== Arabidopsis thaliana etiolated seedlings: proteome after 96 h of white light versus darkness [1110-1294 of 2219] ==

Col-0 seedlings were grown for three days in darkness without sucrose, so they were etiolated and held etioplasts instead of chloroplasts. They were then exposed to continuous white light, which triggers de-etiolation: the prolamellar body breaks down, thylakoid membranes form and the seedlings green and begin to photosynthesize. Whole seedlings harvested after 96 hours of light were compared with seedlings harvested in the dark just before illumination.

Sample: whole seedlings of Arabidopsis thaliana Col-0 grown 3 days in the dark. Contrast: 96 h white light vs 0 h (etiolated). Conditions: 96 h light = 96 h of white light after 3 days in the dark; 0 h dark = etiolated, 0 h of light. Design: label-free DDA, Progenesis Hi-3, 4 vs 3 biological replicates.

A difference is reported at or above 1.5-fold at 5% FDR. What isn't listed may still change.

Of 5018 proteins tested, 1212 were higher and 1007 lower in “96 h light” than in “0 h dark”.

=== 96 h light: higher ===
1-aminocyclopropane-1-carboxylate oxidase homolog 12 (At5g59540/At5g43440/At5g59530): 3.8×, 4/4 agree, q=0.0001; Tetrapyrrole-binding protein, chloroplastic (GUN4): 3.8×, 4/4 agree, q=0.02; tRNA pseudouridine(55) synthase (At5g14460): 3.8×, 4/4 agree, q=0.003; RNA-binding (RRM/RBD/RNP motifs) family protein (At1g01080): 3.8×, 4/4 agree, q=0.0002; AT5G42760.1: 3.8×, 4/4 agree, q=0.004; Selenium-binding protein 2 (SBP2): 3.8×, 4/4 agree, q=8e-06; Chaperone protein ClpC2, chloroplastic (CLPC2): 3.8×, 4/4 agree, q=7e-05; Stearoyl-[acyl-carrier-protein] 9-desaturase 7, chloroplastic (FAB2/S-ACP-DES3/S-ACP-DES2): 3.7×, 4/4 agree, q=6e-05; Large ribosomal subunit protein uL6c (RPL6): 3.7×, 4/4 agree, q=0.002; Phospho-2-dehydro-3-deoxyheptonate aldolase 2, chloroplastic (DHS2): 3.7×, 4/4 agree, q=6e-06; Pyridoxal 5'-phosphate synthase subunit PDX1.1 (PDX11): 3.7×, 4/4 agree, q=4e-05.
Uncharacterized protein At5g38660 (At5g38660): 3.7×, 4/4 agree, q=0.02; Small ribosomal subunit protein uS13c (RPS13): 3.7×, 4/4 agree, q=9e-05; Haloacid dehalogenase-like hydrolase domain-containing protein Sgpp (SGPP): 3.7×, 4/4 agree, q=0.0003; AT3G59870.1: 3.7×, 4/4 agree, q=2e-05; Protein NRT1/ PTR FAMILY 2.10 (NPF2.10): 3.7×, 4/4 agree, q=0.003; Thioredoxin F2, chloroplastic (At5g16400): 3.7×, 4/4 agree, q=0.0003; Glutamate-1-semialdehyde 2,1-aminomutase 1, chloroplastic (GSA1): 3.7×, 4/4 agree, q=1e-05; Glutamate-1-semialdehyde 2,1-aminomutase 2, chloroplastic (GSA2): 3.7×, 4/4 agree, q=1e-05; Alpha-amylase 3, chloroplastic (AMY3): 3.7×, 4/4 agree, q=3e-05; Uncharacterized protein At5g06220 (At5g06220): 3.7×, 4/4 agree, q=0.003; Indole-3-acetaldehyde oxidase (AAO2): 3.6×, 4/4 agree, q=2e-05.
Cysteine synthase, chloroplastic/chromoplastic (OASB): 3.6×, 4/4 agree, q=5e-05; ATP-dependent Clp protease proteolytic subunit-related protein 3, chloroplastic (CLPR3): 3.6×, 4/4 agree, q=0.002; S-adenosyl-L-methionine-dependent methyltransferases superfamily protein (At4g29590): 3.6×, 4/4 agree, q=0.0007; 1,4-alpha-glucan-branching enzyme 2-1, chloroplastic/amyloplastic (SBE2.1): 3.6×, 4/4 agree, q=0.008; Protease Do-like 7 (DEGP7): 3.6×, 4/4 agree, q=0.0001; Triosephosphate isomerase, chloroplastic (TIM): 3.6×, 4/4 agree, q=2e-05; Glycine dehydrogenase (decarboxylating) 2, mitochondrial (GLDP2): 3.6×, 4/4 agree, q=5e-05; UDP-glycosyltransferase 72B1 (UGT72B1): 3.6×, 4/4 agree, q=0.001; Probable inactive shikimate kinase like 1, chloroplastic (SKL1): 3.6×, 4/4 agree, q=0.0002; Chaperonin 60 subunit beta 2, chloroplastic (CPN60B2): 3.6×, 4/4 agree, q=1e-05; Chaperonin 60 subunit beta 1, chloroplastic (CPN60B1): 3.6×, 4/4 agree, q=1e-05.
Dihydroorotate dehydrogenase (DUF3598) (At2g44760): 3.6×, 4/4 agree, q=0.008; Chaperonin 60 subunit alpha 1, chloroplastic (CPN60A1): 3.6×, 4/4 agree, q=9e-06; Uracil phosphoribosyltransferase, chloroplastic (UPP): 3.6×, 4/4 agree, q=2e-05; Thioredoxin-like 4, chloroplastic (At1g07700): 3.6×, 4/4 agree, q=0.0008; Uncharacterized protein (At1g36320): 3.6×, 4/4 agree, q=0.001; Cysteine sulfinate desulfinase/cysteine desulfurase and related enzymes (At2g43945): 3.6×, 4/4 agree, q=0.0006; Peroxidase 42 (PER42): 3.6×, 4/4 agree, q=0.0001; Thioredoxin M1, chloroplastic (At1g03680): 3.5×, 4/4 agree, q=2e-05; Probable transcriptional regulatory protein At2g25830 (At2g25830): 3.5×, 4/4 agree, q=0.005; Glutamyl-tRNA(Gln) amidotransferase subunit A, chloroplastic/mitochondrial (GATA): 3.5×, 4/4 agree, q=1e-05; Protein REDUCED CHLOROPLAST COVERAGE 3 (REC3): 3.5×, 4/4 agree, q=0.009.
1-aminocyclopropane-1-carboxylate oxidase homolog 3 (At1g06650): 3.5×, 4/4 agree, q=0.0004; PGR5-like protein 1B, chloroplastic (PGRL1B): 3.5×, 4/4 agree, q=0.001; Phosphoethanolamine N-methyltransferase 2 (NMT2): 3.5×, 4/4 agree, q=8e-06; Plastid-lipid-associated protein 6, chloroplastic (PAP6): 3.5×, 4/4 agree, q=4e-05; DEAD-box ATP-dependent RNA helicase 3, chloroplastic (RH3): 3.5×, 4/4 agree, q=5e-05; Peroxiredoxin Q, chloroplastic (PRXQ): 3.5×, 4/4 agree, q=2e-05; BAG family molecular chaperone regulator 4 (BAG4): 3.5×, 4/4 agree, q=0.002; Outer envelope pore protein 16-1, chloroplastic (OEP161): 3.5×, 4/4 agree, q=2e-05; Carotenoid 9,10(9',10')-cleavage dioxygenase 1 (CCD1): 3.5×, 4/4 agree, q=9e-06; ATP-dependent Clp protease proteolytic subunit 6, chloroplastic (CLPP6): 3.5×, 4/4 agree, q=0.0002; Cell division protein FtsZ homolog 1, chloroplastic (FTSZ1): 3.5×, 4/4 agree, q=1e-05.
Nucleoid-associated protein At4g30620, chloroplastic (At4g30620): 3.4×, 4/4 agree, q=3e-05; YTH domain-containing family protein (At5g58190): 3.4×, 4/4 agree, q=0.009; Heterodimeric geranylgeranyl pyrophosphate synthase large subunit 1, chloroplastic (GGPPS1/At3g14510/At3g32040): 3.4×, 4/4 agree, q=2e-05; Trigger factor-like protein TIG, Chloroplastic (TIG): 3.4×, 4/4 agree, q=1e-05; Protein ACTIVITY OF BC1 COMPLEX KINASE 8, chloroplastic (ABC1K8): 3.4×, 4/4 agree, q=0.002; GTPase ERA-like, chloroplastic (At5g66470): 3.4×, 4/4 agree, q=0.003; Single-stranded DNA-binding protein WHY1, chloroplastic (WHY1): 3.4×, 4/4 agree, q=0.001; NAD(P)-binding domain-containing protein (At4g31530): 3.4×, 4/4 agree, q=0.001; Chaperone protein ClpC1, chloroplastic (CLPC1): 3.4×, 4/4 agree, q=5e-05; Translocase of chloroplast 34, chloroplastic (TOC34): 3.4×, 4/4 agree, q=0.004; Outer envelope protein 80, chloroplastic (OEP80): 3.4×, 4/4 agree, q=0.03.
Protein PLASTID TRANSCRIPTIONALLY ACTIVE 14 (PTAC14): 3.4×, 4/4 agree, q=0.004; Protein disulfide isomerase pTAC5, chloroplastic (PTAC5): 3.4×, 4/4 agree, q=0.002; Protease Do-like 1, chloroplastic (DEGP1): 3.4×, 4/4 agree, q=0.008; Sucrose transport protein SUC1 (SUC1): 3.4×, 4/4 agree, q=0.007; DNA-directed RNA polymerase subunit alpha (rpoA): 3.4×, 4/4 agree, q=0.001; NAD(P)H-quinone oxidoreductase subunit S, chloroplastic (ndhS): 3.4×, 4/4 agree, q=7e-06; Phosphatidylinositol-specific phospholipase C X domain-containing protein (At4g34920): 3.4×, 4/4 agree, q=0.0009; 4-hydroxy-3-methylbut-2-en-1-yl diphosphate synthase (ferredoxin), chloroplastic (ISPG): 3.3×, 4/4 agree, q=0.0001; Ferritin-3, chloroplastic (FER3): 3.3×, 4/4 agree, q=5e-05; ATP-sulfurylase 3, chloroplastic (APS3): 3.3×, 4/4 agree, q=0.009; AT3G04260.1: 3.3×, 4/4 agree, q=0.0001.
ATP-dependent zinc metalloprotease FTSH 8, chloroplastic (FTSH8): 3.3×, 4/4 agree, q=3e-05; MGS-like domain-containing protein (At2g35040): 3.3×, 4/4 agree, q=1e-05; Glutathione S-transferase DHAR3, chloroplastic (DHAR3): 3.3×, 4/4 agree, q=7e-05; Phosphoserine aminotransferase 2, chloroplastic (PSAT2): 3.3×, 4/4 agree, q=1e-05; Glutamyl-tRNA(Gln) amidotransferase subunit B, chloroplastic/mitochondrial (GATB): 3.3×, 4/4 agree, q=0.003; Threonine dehydratase biosynthetic, chloroplastic (OMR1): 3.3×, 4/4 agree, q=0.0004; UDP-glycosyltransferase 73C5 (UGT73C5): 3.3×, 4/4 agree, q=0.001; Large ribosomal subunit protein cL37 (PSRP5): 3.3×, 4/4 agree, q=0.008; Cell division protein FtsZ homolog 2-2, chloroplastic (FTSZ2-2): 3.3×, 4/4 agree, q=0.02; NAD(P)H-quinone oxidoreductase subunit N, chloroplastic (ndhN): 3.3×, 4/4 agree, q=0.001; Peptide chain release factor APG3, chloroplastic (APG3): 3.3×, 4/4 agree, q=5e-05.
Probable carboxylesterase 4, mitochondrial (CXE4): 3.3×, 4/4 agree, q=0.003; Putative transferase At1g60990, chloroplastic (At1g60990): 3.3×, 4/4 agree, q=0.0004; Long-chain-fatty-acid--[acyl-carrier-protein] ligase AEE15, chloroplastic (AAE15): 3.3×, 4/4 agree, q=0.005; Rho-N domain-containing protein 1, chloroplastic (RHON1): 3.3×, 4/4 agree, q=0.002; Transcription initiation factor TFIID subunit 9 (TAF9): 3.3×, 4/4 agree, q=0.005.

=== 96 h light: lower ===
Mitochondrial pyruvate carrier 4 (MPC4): 2.2×, 4/4 agree, q=0.0003; 3-hydroxyisobutyryl-CoA hydrolase 1 (CHY1): 2.2×, 4/4 agree, q=0.002; RGS1-HXK1-interacting protein 1 (RHIP1): 2.2×, 4/4 agree, q=0.005; Acyl-coenzyme A oxidase 4, peroxisomal (ACX4): 2.2×, 4/4 agree, q=0.002; (thale cress) hypothetical protein (At2g21270): 2.2×, 4/4 agree, q=0.001; Mitochondrial import receptor subunit TOM20-3 (TOM20-3): 2.2×, 4/4 agree, q=0.01; AT3G49800.1: 2.2×, 4/4 agree, q=0.02; Decapping 5-like protein (DCP5-L): 2.2×, 4/4 agree, q=0.04; Malate dehydrogenase 1, peroxisomal (PMDH1): 2.2×, 4/4 agree, q=0.0003; Putative phospholipase (At2g39420): 2.2×, 4/4 agree, q=0.01; Aquaporin PIP1-3 (PIP1-3): 2.2×, 4/4 agree, q=0.001; Tocopherol O-methyltransferase, chloroplastic (VTE4): 2.2×, 4/4 agree, q=0.001; ATG8-interacting protein 2 (ATI2): 2.2×, 4/4 agree, q=0.002; G-protein coupled receptor (At4g36440): 2.2×, 4/4 agree, q=0.02; Pectin acetylesterase 12 (PAE12): 2.2×, 4/4 agree, q=0.001; Peroxidase 73 (PER73): 2.2×, 4/4 agree, q=0.01; Annexin D2 (ANN2): 2.2×, 4/4 agree, q=7e-05; SUN domain-containing protein 1 (SUN1): 2.2×, 4/4 agree, q=0.002; (thale cress) hypothetical protein (At4g08690): 2.2×, 4/4 agree, q=0.007; Vesicle-associated protein 1-1 (PVA11): 2.2×, 4/4 agree, q=0.04; Auxin efflux carrier component 3 (PIN3): 2.2×, 4/4 agree, q=0.001.
Transmembrane 9 superfamily member 11 (TMN11): 2.2×, 4/4 agree, q=0.02; Receptor protein kinase TMK1 (TMK1/TMK2): 2.2×, 4/4 agree, q=0.03; GDSL esterase/lipase CPRD49 (CPRD49): 2.2×, 4/4 agree, q=0.0004; V-type proton ATPase subunit G2 (VHA-G2): 2.2×, 4/4 agree, q=0.003; AP-4 complex subunit mu (AP4M): 2.2×, 4/4 agree, q=0.03; AT5G08450.1: 2.2×, 4/4 agree, q=0.02; ER membrane protein complex subunit 3 (At4g12590): 2.2×, 4/4 agree, q=0.002; S-adenosylmethionine synthase 2 (SAM2): 2.1×, 4/4 agree, q=6e-05; Protein IQ-DOMAIN 31 (IQD31): 2.1×, 4/4 agree, q=0.005; AT5G66200.1: 2.1×, 4/4 agree, q=0.04; Outer envelope protein 61 (OEP61): 2.1×, 4/4 agree, q=0.0003; Probable xyloglucan endotransglucosylase/hydrolase protein 5 (XTH5): 2.1×, 4/4 agree, q=0.01; 65-kDa microtubule-associated protein 2 (MAP65-2): 2.1×, 4/4 agree, q=0.0007; Small nuclear ribonucleoprotein SmD3b (SMD3B/At1g20600): 2.1×, 4/4 agree, q=0.002; UDP-glycosyltransferase 85A2 (UGT85A2): 2.1×, 4/4 agree, q=0.0009; AT5G08580.1: 2.1×, 4/4 agree, q=0.01; CTEXP (At2g40730): 2.1×, 4/4 agree, q=0.007; Ubiquitin carboxyl-terminal hydrolase 6 (UBP6): 2.1×, 4/4 agree, q=0.0003; Mitogen-activated protein kinase 6 (MPK6): 2.1×, 4/4 agree, q=0.0003; Serine carboxypeptidase-like 49 (SCPL49): 2.1×, 4/4 agree, q=0.0001; Chloride channel protein CLC-a (CLC-A): 2.1×, 4/4 agree, q=0.008.
GTP-binding protein BRASSINAZOLE INSENSITIVE PALE GREEN 2, chloroplastic (BPG2): 2.1×, 4/4 agree, q=0.01; Small ribosomal subunit protein mS78 (rPPR3a) (At1g55890): 2.1×, 4/4 agree, q=0.004; Syntaxin-122 (SYP122): 2.1×, 4/4 agree, q=0.001; Peroxidase 71 (PER71): 2.1×, 4/4 agree, q=0.01; Patellin-2 (PATL2): 2.1×, 4/4 agree, q=0.005; Uclacyanin-2 (At2g44790): 2.1×, 4/4 agree, q=0.0004; Serine carboxypeptidase-like 35 (SCPL35): 2.1×, 4/4 agree, q=0.0004; Beta-galactosidase 4 (BGAL4/BGAL12/BGAL7): 2.1×, 4/4 agree, q=0.004; Probable protein S-acyltransferase 7 (PAT07): 2.1×, 4/4 agree, q=0.006; Selenoprotein F (At1g05720): 2.1×, 4/4 agree, q=0.03; Trifunctional UDP-glucose 4,6-dehydratase/UDP-4-keto-6-deoxy-D-glucose 3,5-epimerase/UDP-4-keto-L-rhamnose-reductase RHM2 (RHM2): 2.1×, 4/4 agree, q=0.004; Cell wall / vacuolar inhibitor of fructosidase 1 (C/VIF1): 2.1×, 4/4 agree, q=0.001; Glyceraldehyde-3-phosphate dehydrogenase GAPCP1, chloroplastic (GAPCP1): 2.1×, 4/4 agree, q=0.0003; Peroxidase 56 (PER56): 2.1×, 4/4 agree, q=0.003; Probable pectinesterase/pectinesterase inhibitor 17 (PME17): 2.1×, 4/4 agree, q=0.002; Thioredoxin M3, chloroplastic (GAT1): 2.1×, 4/4 agree, q=0.002; Protein disulfide isomerase-like 1-3 (PDIL1-3): 2.1×, 4/4 agree, q=0.0002; Small ribosomal subunit protein mS80 (rPPR6) (At3g02650): 2.1×, 4/4 agree, q=0.05; Peroxidase 69 (PER69): 2.1×, 4/4 agree, q=0.01; Berberine bridge enzyme-like 10 (At1g30720): 2.1×, 4/4 agree, q=0.001; Peroxidase 45 (PER45): 2.1×, 4/4 agree, q=4e-05.
Peptidyl-prolyl cis-trans isomerase CYP20-1 (CYP20-1): 2.1×, 4/4 agree, q=0.0002; Uncharacterized protein At2g36480 (At2g36480): 2.1×, 4/4 agree, q=0.02; Calcium-dependent protein kinase 9 (CPK9/CPK19): 2.1×, 4/4 agree, q=0.01; SNF1-related protein kinase regulatory subunit gamma-1 (KING1): 2.1×, 4/4 agree, q=0.02; Amidophosphoribosyltransferase 1, chloroplastic (ASE1): 2.1×, 4/4 agree, q=0.02; Formate dehydrogenase, chloroplastic/mitochondrial (FDH1): 2.1×, 4/4 agree, q=0.0009; Probable uridine nucleosidase 2 (URH2): 2.1×, 4/4 agree, q=0.004; Protein SRC2 homolog (SRC2): 2.1×, 4/4 agree, q=0.002; AT5G66860.1: 2.1×, 4/4 agree, q=0.008; GLABROUS1 enhancer-binding protein-like (GEBPL): 2.1×, 4/4 agree, q=0.002; Transketolase-2, chloroplastic (TKL-2): 2.1×, 4/4 agree, q=0.003; 1-acyl-sn-glycerol-3-phosphate acyltransferase 2 (LPAT2): 2.1×, 4/4 agree, q=0.02; Probable disease resistance protein At5g45490 (At5g45490): 2.1×, 4/4 agree, q=0.006; At4g29690 (At4g29690): 2.1×, 4/4 agree, q=0.0008; (thale cress) hypothetical protein (At5g20400): 2.1×, 4/4 agree, q=0.03; REF/SRPP-like protein At3g05500 (At3g05500): 2.1×, 4/4 agree, q=0.02; Abscisic acid receptor PYR1 (PYR1): 2.1×, 4/4 agree, q=0.001; Prolyl 4-hydroxylase 5 (P4H5/P4H3/P4H11): 2.1×, 4/4 agree, q=0.003; Aquaporin TIP2-3 (TIP2-3): 2.1×, 4/4 agree, q=0.001; Jacalin-related lectin 4 (JAL4): 2.1×, 4/4 agree, q=0.0004; Protein MOR1 (MOR1): 2.1×, 4/4 agree, q=0.02.
UDP-glycosyltransferase 73B4 (UGT73B4): 2×, 4/4 agree, q=0.001; Profilin-1 (PRF1): 2×, 4/4 agree, q=9e-05; Pectinesterase, putative (At1g76160): 2×, 4/4 agree, q=0.0007; AT4G29520.1: 2×, 4/4 agree, q=0.02; S-adenosylmethionine synthase 1 (SAM1): 2×, 4/4 agree, q=0.0002; Dihydropyrimidine dehydrogenase (NADP(+)), chloroplastic (PYD1): 2×, 4/4 agree, q=0.002; Cupin type-1 domain-containing protein (At2g28680): 2×, 4/4 agree, q=0.03; Ribosomal protein L12/ ATP-dependent Clp protease adaptor protein ClpS family protein (At3g06040): 2×, 4/4 agree, q=0.02.